== Proteome of human HEK293T cells transfected with an empty pcDNA vector (rows 1–276 of 5811) ==

Human embryonic kidney 293T cells were transfected with an empty pcDNA expression vector and harvested 48 hours later for whole-cell proteomics. These cells were the baseline for experiments that overexpressed ceramide synthase 6 (CerS6), an ER enzyme that attaches C16 acyl chains to sphingoid bases to make ceramide. The pcDNA vector without an insert controls for the transfection itself.

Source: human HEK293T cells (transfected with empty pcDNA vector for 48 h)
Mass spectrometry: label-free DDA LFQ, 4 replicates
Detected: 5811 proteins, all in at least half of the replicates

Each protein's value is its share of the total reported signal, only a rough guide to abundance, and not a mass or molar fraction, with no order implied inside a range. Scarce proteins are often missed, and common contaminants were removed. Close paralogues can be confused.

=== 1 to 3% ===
H4C1 Histone H4
HSPD1 60 kDa heat shock protein, mitochondrial

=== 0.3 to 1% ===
ATP5F1A ATP synthase F(1) complex subunit alpha, mitochondrial
ATP5F1B ATP synthase F(1) complex subunit beta, mitochondrial
CALR Calreticulin
CANX Calnexin
DHX9 ATP-dependent RNA helicase A
EEF1A1/EEF1A1P5 Elongation factor 1-alpha 1
EEF2 Elongation factor 2
ENO1 Alpha-enolase
GAPDH Glyceraldehyde-3-phosphate dehydrogenase
HNRNPA2B1 Heterogeneous nuclear ribonucleoproteins A2/B1
HNRNPC Heterogeneous nuclear ribonucleoproteins C1/C2
HNRNPK Heterogeneous nuclear ribonucleoprotein K
HNRNPL Heterogeneous nuclear ribonucleoprotein L
HNRNPM Heterogeneous nuclear ribonucleoprotein M
HNRNPU Heterogeneous nuclear ribonucleoprotein U
HSP90AA1 Heat shock protein HSP 90-alpha
HSP90B1 Endoplasmin
HSPA1B/HSPA1A Heat shock 70 kDa protein 1B
HSPA5 Endoplasmic reticulum chaperone BiP
HSPA8 Heat shock cognate 71 kDa protein
HSPA9 Stress-70 protein, mitochondrial
LDHB L-lactate dehydrogenase B chain
MATR3 Matrin-3
MDH2 Malate dehydrogenase, mitochondrial
NCL Nucleolin
NONO Non-POU domain-containing octamer-binding protein
NPM1 Nucleophosmin
PARP1 Poly [ADP-ribose] polymerase 1
PKM Pyruvate kinase PKM
PPIA Peptidyl-prolyl cis-trans isomerase A
SFPQ Splicing factor, proline- and glutamine-rich
TPI1 Triosephosphate isomerase
TUFM Elongation factor Tu, mitochondrial
VIM Vimentin

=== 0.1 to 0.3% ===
ACAT1 Acetyl-CoA acetyltransferase, mitochondrial
ACO2 Aconitate hydratase, mitochondrial
ACTA1/ACTC1/ACTG2/… Actin, alpha skeletal muscle
ACTN4 Alpha-actinin-4
AIFM1 Apoptosis-inducing factor 1, mitochondrial
AK2 Adenylate kinase 2, mitochondrial
ALDH18A1 Delta-1-pyrroline-5-carboxylate synthase
ALDOA Fructose-bisphosphate aldolase A
ALYREF THO complex subunit 4
AMOT Angiomotin
ATP1A1 Sodium/potassium-transporting ATPase subunit alpha-1
ATP1B3 Sodium/potassium-transporting ATPase subunit beta-3
BCAP31 B-cell receptor-associated protein 31
BCLAF1 Bcl-2-associated transcription factor 1
BSG Basigin
C1QBP Complement component 1 Q subcomponent-binding protein, mitochondrial
CCT2 T-complex protein 1 subunit beta
CCT3 T-complex protein 1 subunit gamma
CCT4 T-complex protein 1 subunit delta
CCT5 T-complex protein 1 subunit epsilon
CCT6A T-complex protein 1 subunit zeta
CCT7 T-complex protein 1 subunit eta
CCT8 T-complex protein 1 subunit theta
CFL1 Cofilin-1
CKB Creatine kinase B-type
CLTC Clathrin heavy chain 1
CS Citrate synthase, mitochondrial
CSE1L Exportin-2
DDX17 Probable ATP-dependent RNA helicase DDX17
DDX21 Nucleolar RNA helicase 2
DDX3X/DDX3Y ATP-dependent RNA helicase DDX3X
DDX5 Probable ATP-dependent RNA helicase DDX5
DYNC1H1 Cytoplasmic dynein 1 heavy chain 1
ECHS1 Enoyl-CoA hydratase, mitochondrial
EEF1G Elongation factor 1-gamma
EFTUD2 116 kDa U5 small nuclear ribonucleoprotein component
EIF4A1 Eukaryotic initiation factor 4A-I
EIF4A3 Eukaryotic initiation factor 4A-III
EIF4G1 Eukaryotic translation initiation factor 4 gamma 1
EIF5A/EIF5AL1/EIF5A2 Eukaryotic translation initiation factor 5A-1
EPRS1 Bifunctional glutamate/proline--tRNA ligase
ETFA Electron transfer flavoprotein subunit alpha, mitochondrial
FASN Fatty acid synthase
FLNA Filamin-A
FLNB Filamin-B
FUS RNA-binding protein FUS
GANAB Neutral alpha-glucosidase AB
GOT2 Aspartate aminotransferase, mitochondrial
H1-2 Histone H1.2
HADHA Trifunctional enzyme subunit alpha, mitochondrial
HMGB1 High mobility group protein B1
HNRNPA1 Heterogeneous nuclear ribonucleoprotein A1
HNRNPA3 Heterogeneous nuclear ribonucleoprotein A3
HNRNPD Heterogeneous nuclear ribonucleoprotein D0
HNRNPH1 Heterogeneous nuclear ribonucleoprotein H
HNRNPR Heterogeneous nuclear ribonucleoprotein R
HSD17B10 3-hydroxyacyl-CoA dehydrogenase type-2
HSP90AB1 Heat shock protein HSP 90-beta
HSPA4 Heat shock 70 kDa protein 4
HSPE1 10 kDa heat shock protein, mitochondrial
ILF2 Interleukin enhancer-binding factor 2
ILF3 Interleukin enhancer-binding factor 3
IMMT MICOS complex subunit MIC60
KHSRP Far upstream element-binding protein 2
KPNB1 Importin subunit beta-1
KTN1 Kinectin
LDHA L-lactate dehydrogenase A chain
LMNB1 Lamin-B1
LRPPRC Leucine-rich PPR motif-containing protein, mitochondrial
LRRC59 Leucine-rich repeat-containing protein 59
MKI67 Proliferation marker protein Ki-67
MYBBP1A Myb-binding protein 1A
MYH9 Myosin-9
NEFM Neurofilament medium polypeptide
NOP56 Nucleolar protein 56
NOP58 Nucleolar protein 58
NUMA1 Nuclear mitotic apparatus protein 1
OAT Ornithine aminotransferase, mitochondrial
P4HB Protein disulfide-isomerase
PA2G4 Proliferation-associated protein 2G4
PABPC1/PABPC3 Polyadenylate-binding protein 1
PCNA Proliferating cell nuclear antigen
PDHB Pyruvate dehydrogenase E1 component subunit beta, mitochondrial
PDIA3 Protein disulfide-isomerase A3
PDIA4 Protein disulfide-isomerase A4
PDIA6 Protein disulfide-isomerase A6
PFN1 Profilin-1
PGAM1 Phosphoglycerate mutase 1
PGK1 Phosphoglycerate kinase 1
PHB1 Prohibitin 1
PHB2 Prohibitin-2
PLS3 Plastin-3
PPIB Peptidyl-prolyl cis-trans isomerase B
PRDX1 Peroxiredoxin-1
PRDX3 Thioredoxin-dependent peroxide reductase, mitochondrial
PRDX4 Peroxiredoxin-4
PRDX6 Peroxiredoxin-6
PRKCSH Glucosidase 2 subunit beta
PRKDC DNA-dependent protein kinase catalytic subunit
PRPF19 Pre-mRNA-processing factor 19
PRPF8 Pre-mRNA-processing-splicing factor 8
PTBP1 Polypyrimidine tract-binding protein 1
RACK1 Small ribosomal subunit protein RACK1
RAN GTP-binding nuclear protein Ran
RBM14 RNA-binding protein 14
RPL10A Large ribosomal subunit protein uL1
RPL12 Large ribosomal subunit protein uL11
RPL13 Large ribosomal subunit protein eL13
RPL18 Large ribosomal subunit protein eL18
RPL3 Large ribosomal subunit protein uL3
RPL4 Large ribosomal subunit protein uL4
RPL5 Large ribosomal subunit protein uL18
RPL6 Large ribosomal subunit protein eL6
RPL7 Large ribosomal subunit protein uL30
RPL7A Large ribosomal subunit protein eL8
RPL8 Large ribosomal subunit protein uL2
RPLP0/RPLP0P6 Large ribosomal subunit protein uL10
RPLP2 Large ribosomal subunit protein P2
RPN1 Dolichyl-diphosphooligosaccharide--protein glycosyltransferase subunit 1
RPS12 Small ribosomal subunit protein eS12
RPS2 Small ribosomal subunit protein uS5
RPS3 Small ribosomal subunit protein uS3
RPS3A Small ribosomal subunit protein eS1
RPS4X Small ribosomal subunit protein eS4, X isoform
RPS5 Small ribosomal subunit protein uS7
RPS8 Small ribosomal subunit protein eS8
RPSA Small ribosomal subunit protein uS2
RSL1D1 Ribosomal L1 domain-containing protein 1
SERBP1 SERPINE1 mRNA-binding protein 1
SF3B1 Splicing factor 3B subunit 1
SF3B2 Splicing factor 3B subunit 2
SFXN1 Sideroflexin-1
SHMT2 Serine hydroxymethyltransferase, mitochondrial
SLC25A3 Solute carrier family 25 member 3
SLC25A5 ADP/ATP translocase 2
SND1 Staphylococcal nuclease domain-containing protein 1
SNRNP200 U5 small nuclear ribonucleoprotein 200 kDa helicase
SPTAN1 Spectrin alpha chain, non-erythrocytic 1
SPTBN1 Spectrin beta chain, non-erythrocytic 1
SRRM2 Serine/arginine repetitive matrix protein 2
SRSF1 Serine/arginine-rich splicing factor 1
SSBP1 Single-stranded DNA-binding protein, mitochondrial
STIP1 Stress-induced-phosphoprotein 1
STOML2 Stomatin-like protein 2, mitochondrial
TCOF1 Treacle protein
TCP1 T-complex protein 1 subunit alpha
TKT Transketolase
TOP1 DNA topoisomerase 1
TOP2A DNA topoisomerase 2-alpha
TPR Nucleoprotein TPR
TRAP1 Heat shock protein 75 kDa, mitochondrial
TRIM28 Transcription intermediary factor 1-beta
UBA1 Ubiquitin-like modifier-activating enzyme 1
UQCRC1 Cytochrome b-c1 complex subunit 1, mitochondrial
UQCRC2 Cytochrome b-c1 complex subunit 2, mitochondrial
VCP Transitional endoplasmic reticulum ATPase
VDAC1 Non-selective voltage-gated ion channel VDAC1
VDAC2 Non-selective voltage-gated ion channel VDAC2
XRCC5 X-ray repair cross-complementing protein 5
XRCC6 X-ray repair cross-complementing protein 6
YWHAE 14-3-3 protein epsilon
YWHAZ 14-3-3 protein zeta/delta

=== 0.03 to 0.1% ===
ACIN1 Apoptotic chromatin condensation inducer in the nucleus
ACLY ATP-citrate synthase
ADAR Double-stranded RNA-specific adenosine deaminase
AHNAK Neuroblast differentiation-associated protein AHNAK
CALM3/CALM2/CALM1 Calmodulin-3
CKAP4 Cytoskeleton-associated protein 4
COX4I1 Cytochrome c oxidase subunit 4 isoform 1, mitochondrial
DEK Protein DEK
DHX15 ATP-dependent RNA helicase DHX15
DLD Dihydrolipoyl dehydrogenase, mitochondrial
DNAJA1 DnaJ homolog subfamily A member 1
EIF3A Eukaryotic translation initiation factor 3 subunit A
ELAVL1 ELAV-like protein 1
EPB41L2 Band 4.1-like protein 2
ERH Enhancer of rudimentary homolog
ETFB Electron transfer flavoprotein subunit beta
FKBP4 Peptidyl-prolyl cis-trans isomerase FKBP4
GLO1 Lactoylglutathione lyase
GTF2I General transcription factor II-I
HADHB Trifunctional enzyme subunit beta, mitochondrial
HNRNPDL Heterogeneous nuclear ribonucleoprotein D-like
HSD17B4 Peroxisomal multifunctional enzyme type 2
HSPA6/HSPA7 Heat shock 70 kDa protein 6
HYOU1 Hypoxia up-regulated protein 1
IARS2 Isoleucine--tRNA ligase, mitochondrial
IGF2BP1 Insulin-like growth factor 2 mRNA-binding protein 1
IMPDH2 Inosine-5'-monophosphate dehydrogenase 2
KPNA2 Importin subunit alpha-1
LETM1 Mitochondrial proton/calcium exchanger protein
LMNA Prelamin-A/C
MACROH2A1 Core histone macro-H2A.1
MARCKS Myristoylated alanine-rich C-kinase substrate
MCM3 DNA replication licensing factor MCM3
MCM4 DNA replication licensing factor MCM4
MCM5 DNA replication licensing factor MCM5
MDC1 Mediator of DNA damage checkpoint protein 1
MTHFD1 C-1-tetrahydrofolate synthase, cytoplasmic
NOP2 28S rRNA (cytosine(4447)-C(5))-methyltransferase
PAICS Bifunctional phosphoribosylaminoimidazole carboxylase/phosphoribosylaminoimidazole succinocarboxamide synthetase
PCBP1 Poly(rC)-binding protein 1
PDHA1 Pyruvate dehydrogenase E1 component subunit alpha, somatic form, mitochondrial
PHGDH D-3-phosphoglycerate dehydrogenase
PNN Pinin
RAB7A Ras-related protein Rab-7a
RANBP1 Ran-specific GTPase-activating protein
RANBP2 E3 SUMO-protein ligase RanBP2
RANGAP1 Ran GTPase-activating protein 1
RBMX RNA-binding motif protein, X chromosome
RCC1 Regulator of chromosome condensation
RPL15 Large ribosomal subunit protein eL15
RPL23 Large ribosomal subunit protein uL14
RPL23A Large ribosomal subunit protein uL23
RPN2 Dolichyl-diphosphooligosaccharide--protein glycosyltransferase subunit 2
RPS11 Small ribosomal subunit protein uS17
RPS13 Small ribosomal subunit protein uS15
RPS14 Small ribosomal subunit protein uS11
RPS17 Small ribosomal subunit protein eS17
RPS18 Small ribosomal subunit protein uS13
RPS19 Small ribosomal subunit protein eS19
RPS6 Small ribosomal subunit protein eS6
RPS7 Small ribosomal subunit protein eS7
RPS9 Small ribosomal subunit protein uS4
SDHA Succinate dehydrogenase [ubiquinone] flavoprotein subunit, mitochondrial
SF3B3 Splicing factor 3B subunit 3
SNRNP70 U1 small nuclear ribonucleoprotein 70 kDa
SNRPD2 Small nuclear ribonucleoprotein Sm D2
SRSF3 Serine/arginine-rich splicing factor 3
SSRP1 FACT complex subunit SSRP1
SUB1 Activated RNA polymerase II transcriptional coactivator p15
SUPT16H FACT complex subunit SPT16
SYNCRIP Heterogeneous nuclear ribonucleoprotein Q
TAGLN2 Transgelin-2
TFRC Transferrin receptor protein 1
THRAP3 Thyroid hormone receptor-associated protein 3
TOMM70 Mitochondrial import receptor subunit TOM70
TUBB Tubulin beta chain
U2AF2 Splicing factor U2AF 65 kDa subunit
YBX1 Y-box-binding protein 1

The most abundant proteins are those expected of a fast-growing cultured cell line: mitochondrial and cytosolic chaperones (HSPD1, HSPA9, HSPA8, HSP90), histones, nucleolar and RNA-processing proteins such as nucleophosmin, nucleolin and the hnRNPs, and glycolytic enzymes. Vimentin ranks high, consistent with the mesenchymal-like character of HEK293T cells.